## Beta-glucuronidase (Dmel\CG15117), Drosophila melanogaster [A1ZBG9]

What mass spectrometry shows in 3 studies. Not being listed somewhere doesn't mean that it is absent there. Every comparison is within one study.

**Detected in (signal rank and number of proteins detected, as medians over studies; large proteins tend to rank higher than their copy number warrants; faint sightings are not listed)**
• head: no. 1800 of 5100 (2 studies, 1500 to 2100)

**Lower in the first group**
• P. entomophila infection (6 h) vs uninfected — dissected guts of adult male Drosophila melanogaster — 1.6x (n=5)
• P. entomophila infection (16 h) vs uninfected — dissected guts of adult male Drosophila melanogaster — 1.7x (n=5)